Methyl 3alpha-hydroxy-12-oxocholan-24-oate

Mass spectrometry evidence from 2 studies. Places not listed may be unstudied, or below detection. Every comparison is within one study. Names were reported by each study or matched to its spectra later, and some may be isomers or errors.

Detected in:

- feces (microbial community with Felis chaus); 1 study
- feces (microbial community with Felis margarita); 1 study

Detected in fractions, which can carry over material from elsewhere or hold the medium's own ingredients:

- seawater, PPL-extractable dissolved organic matter (microbial community); 1 study
- river water, PPL-extractable dissolved organic matter (microbial community); 1 study
- surf zone water, PPL-extractable dissolved organic matter (microbial community); 1 study